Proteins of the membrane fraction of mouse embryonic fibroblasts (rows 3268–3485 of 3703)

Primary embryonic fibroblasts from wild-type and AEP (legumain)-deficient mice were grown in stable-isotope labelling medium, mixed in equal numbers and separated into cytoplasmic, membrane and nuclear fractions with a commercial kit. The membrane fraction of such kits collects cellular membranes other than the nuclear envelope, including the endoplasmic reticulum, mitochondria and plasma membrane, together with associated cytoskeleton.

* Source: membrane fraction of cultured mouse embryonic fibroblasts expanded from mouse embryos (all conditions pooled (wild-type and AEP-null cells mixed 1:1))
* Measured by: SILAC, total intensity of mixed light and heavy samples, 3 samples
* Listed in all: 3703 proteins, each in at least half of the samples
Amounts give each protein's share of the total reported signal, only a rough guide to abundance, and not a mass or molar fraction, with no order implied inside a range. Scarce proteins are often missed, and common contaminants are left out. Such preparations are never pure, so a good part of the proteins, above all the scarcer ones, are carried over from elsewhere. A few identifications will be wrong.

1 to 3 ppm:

| Gene | Usual location |
| --- | --- |
| Actg2 | cytoplasm and cytoskeleton |
| Adam17 | cell membrane and secreted |
| Adissp | secreted |
| Aebp1 | secreted and cytoplasm |
| Agpat2 | endoplasmic reticulum |
| Aifm2 | lipid droplet and cell membrane |
| Akr1e2 | cytoplasm |
| Amdhd2 |  |
| Ank2 | cytoplasm and cytoskeleton |
| Ank3 | cytoplasm and cytoskeleton |
| Arfrp1 | Golgi |
| Arhgap5 | cytoplasm and cell membrane |
| Arl10 |  |
| Armh3 | Golgi and cytoplasm |
| Ate1 | nucleus and cytoplasm |
| Atpaf1 | mitochondrion |
| Aurkaip1 | mitochondrion and nucleus |
| Babam1 | cytoplasm and nucleus |
| Bag5 |  |
| Bcl2 | mitochondrion and nucleus |
| Bnip3l | nucleus and endoplasmic reticulum |
| Bola1 | mitochondrion |
| Bsdc1 |  |
| Bsn | cytoplasm and presynaptic active zone |
| Cbl | cytoplasm and cell membrane |
| Ccdc167 | membrane |
| Ccny | cell membrane |
| Cdc123 | cytoplasm |
| Cept1 | endoplasmic reticulum and nucleus |
| Cfap418 | cytoplasm and photoreceptor inner segment |
| Cgref1 | secreted |
| Chst14 | Golgi |
| Clasp2 | cytoplasm and cytoskeleton |
| Cnot11 | cytoplasm and nucleus |
| Cnot7 | nucleus and cytoplasm |
| Cnrip1 |  |
| Cops7b | cytoplasm and nucleus |
| Cox15 | mitochondrion |
| Cox7a2l | mitochondrion |
| Crybg3 |  |
| Cryz | cytoplasm |
| Cryzl1 | early endosome |
| Cth | cytoplasm |
| Ctsf | lysosome |
| Ctsk | lysosome and secreted |
| Cyfip2 | cytoplasm and nucleus |
| Ddx17 | nucleus and nucleolus |
| Dennd4c | cytoplasmic vesicle membrane and cell membrane |
| Dicer1 | cytoplasm |
| Dnajc11 | mitochondrion |
| Dnlz | mitochondrion |
| Drap1 | nucleus |
| Dtd1 | nucleus and cytoplasm |
| Dtd2 | cytoplasm |
| Dvl3/Dvl2 | cytoplasm |
| Eif2b3 |  |
| Endog | mitochondrion |
| Enpp1 | cell membrane and basolateral cell membrane |
| Eny2 | nucleus and nucleoplasm |
| Erg28 | endoplasmic reticulum |
| Etfrf1 | mitochondrion |
| Exoc1 | midbody and midbody ring |
| Exoc6 | cytoplasm and perinuclear region |
| Exosc7 | nucleus and nucleolus |
| Fabp3 | cytoplasm |
| Fastkd5 | mitochondrion |
| Fdx1 | mitochondrion |
| Fhod1 | cytoplasm and cytosol |
| Fkbp5 | cytoplasm and nucleus |
| Fnta |  |
| FRRS1 | membrane |
| Frs2 | membrane |
| Gamt | cell projection and microvillus |
| Gdap2 |  |
| Gde1 | cell membrane and cytoplasmic vesicle membrane |
| Gla | lysosome |
| Gmpr |  |
| Gnao1 | cell membrane and membrane |
| Gpat4 | endoplasmic reticulum |
| Grcc10 | cytoplasm |
| Gtf2e2 | nucleus |
| Hax1 | mitochondrion and endoplasmic reticulum |
| Hmgn1 | nucleus and cytoplasm |
| Hnrnpul2 | nucleus |
| Hsdl1 | mitochondrion |
| Hspb6 | cytoplasm and nucleus |
| Inpp5k | endoplasmic reticulum and cytoplasm |
| Isca1 | mitochondrion |
| Itprip | cell membrane and nucleus |
| Kif13b |  |
| Lgalsl |  |
| Lpgat1 | endoplasmic reticulum |
| Lrch3 | cytoplasm |
| Lrrc8d | cell membrane and endoplasmic reticulum |
| Lsm6 | cytoplasm and nucleus |
| Lsm8 | nucleus |
| Luzp1 | cytoplasm and cytoskeleton |
| Lyplal1 | cytoplasm and cytosol |
| Lyrm2 | mitochondrion |
| Lyrm7 | mitochondrion |
| Macrod1 | nucleus |
| Matr3 | nucleus |
| Mcrip1 | nucleus and cytoplasm |
| Mettl21A | cytoplasm |
| Mfsd1 | lysosome |
| Mgp | secreted |
| Mlf2 | cytoplasm and nucleus |
| Mmab | mitochondrion |
| Mms19 | nucleus and cytoplasm |
| Mpo | lysosome |
| Mras | cell membrane |
| Mrpl34 | mitochondrion |
| Mtres1 | mitochondrion |
| Mycbp2 | nucleus and cell projection |
| Naa20 | cytoplasm and nucleus |
| Nbeal1 |  |
| Ndc1 | nucleus and nuclear pore complex |
| Ndn | cytoplasm and nucleus |
| Ndufab1 | mitochondrion |
| Ngly1 | cytoplasm |
| Nherf1 | cytoplasm and apical cell membrane |
| Nop16 | nucleus and nucleolus |
| Nop58 | nucleus and nucleolus |
| Ntpcr |  |
| Nubp2 | nucleus and cytoplasm |
| Nudt16 | nucleus and nucleolus |
| Nudt8 | mitochondrion |
| Nudt9 | mitochondrion |
| Nup214 | nucleus and nuclear pore complex |
| Oard1 | nucleus and nucleoplasm |
| Ogfod1 | cytoplasm and nucleus |
| Ovca2 |  |
| Pals2 | membrane |
| Pcbd2 |  |
| Pcid2 | cytoplasm and nucleus |
| Pde6d | cytoplasm and cytosol |
| Pdpk1 | cytoplasm and nucleus |
| Pdzd11 | cytoplasm and cell junction |
| Pes1 | nucleus and nucleolus |
| Pex11b | peroxisome |
| Phf5a | nucleus |
| Pigx | endoplasmic reticulum |
| Plcb4 |  |
| Pmm1 | cytoplasm |
| Pnkd | cell membrane and mitochondrion |
| Ppih | nucleus and cytoplasm |
| Prrc2b |  |
| Psmg3 |  |
| Ptges | membrane and cytoplasm |
| Ptrhd1 |  |
| Rab13 | cell membrane and cytoplasmic vesicle membrane |
| Rabggta |  |
| Rdh13 | mitochondrion |
| Rfc5 | nucleus |
| Rhbdd1 | endoplasmic reticulum and mitochondrion |
| Rigi | cytoplasm and cell projection |
| Rnaset2 |  |
| Rnf11 | early endosome and recycling endosome |
| Rnf121 | endoplasmic reticulum |
| Rpe |  |
| Rprd1a | nucleus |
| Rprd1b | nucleus |
| S100a16 | nucleus and nucleolus |
| Samd4a | cytoplasm and cell projection |
| Sdc2 | membrane |
| Selenoo | mitochondrion |
| Serf2 |  |
| Sft2d1 | membrane |
| Sgpp1 | endoplasmic reticulum and cell membrane |
| Sh3bp4 | membrane and clathrin-coated pit |
| Sirt5 | mitochondrion and cytoplasm |
| Slc25a15 | mitochondrion |
| Slc35a1 | Golgi |
| Smndc1 | nucleus and cajal body |
| Snta1 | cell membrane and sarcolemma |
| Snx24 | cytoplasmic vesicle membrane |
| Spag7 | nucleus |
| Spats2 | cytoplasm |
| Srxn1 | cytoplasm |
| Stk16 | cytoplasm and perinuclear region |
| Syde1 |  |
| Tbc1d9b | membrane |
| Tigar | cytoplasm and nucleus |
| Timm10b | mitochondrion |
| Tma7 |  |
| Tmbim6 | endoplasmic reticulum |
| Tmem129 | endoplasmic reticulum |
| Tmem131 | membrane |
| Tmem147 | endoplasmic reticulum and nucleus |
| Tomm6 | mitochondrion |
| Trabd |  |
| Trappc1 | Golgi and endoplasmic reticulum |
| Trappc2l | cytoplasm and perinuclear region |
| Triobp |  |
| Trmt2a | cytoplasm and cytosol |
| Tsc22d1 | cytoplasm and nucleus |
| Tsc22d2 |  |
| Tsen15 | nucleus and nucleolus |
| Tspan9 | membrane |
| Tstd3 |  |
| Ttc1 |  |
| Ttc28 | cytoplasm and cytoskeleton |
| Ttc9 |  |
| Tut7 | cytoplasm |
| Ubac2 | endoplasmic reticulum |
| Ube2b | cell membrane and nucleus |
| Uqcc5 | mitochondrion |
| Usp39 | nucleus |
| Usp8 | cytoplasm and nucleus |
| Vcan | secreted and extracellular space |
| Vcpip1 | nucleus and cytoplasm |
| Vma12 | cytoplasmic vesicle and copi-coated vesicle membrane |
| Vps18 | late endosome membrane and lysosome |
| Wdr82 | nucleus and chromosome |
| Zbtb8os |  |
| Zc3h18 | nucleus |
| Zfyve16 | cytoplasm and early endosome membrane |
| Znfx1 | mitochondrion and cytoplasm |